Megakaryocyte and platelet inhibitory receptor G6b (Mpig6b), Mus musculus

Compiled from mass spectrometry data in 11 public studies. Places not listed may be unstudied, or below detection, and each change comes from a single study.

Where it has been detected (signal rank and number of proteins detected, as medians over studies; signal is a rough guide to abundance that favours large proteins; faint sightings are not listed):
- femur | rank 2400 of 6200 (1 study)
- forearm bone | rank 2700 of 6400 (1 study)
- lineage-negative bone marrow cells | rank 2100 of 4000 (1 study)
- bone marrow inflammatory monocytes | rank 3100 of 6700 (1 study)
- spleen | rank 4000 of 8100 (5 studies, 2700 to 4600)
- pelvis | rank 3700 of 6100 (1 study)

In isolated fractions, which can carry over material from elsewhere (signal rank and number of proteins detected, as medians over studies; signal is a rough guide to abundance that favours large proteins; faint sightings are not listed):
- lung, extracellular vesicles | rank 630 of 2600 (1 study)

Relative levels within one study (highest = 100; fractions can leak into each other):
- lung 100

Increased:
- 4 weeks vs 1 week of age — spleen of C57BL/6J mice — 1.7x (n=10)

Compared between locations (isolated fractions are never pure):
- lung vs kidney — Mus musculus — quantified only in lung (n=3)
- lung vs liver, ZT10 — Mus musculus nuclear extract — quantified only in Lung ZT10 (n=3)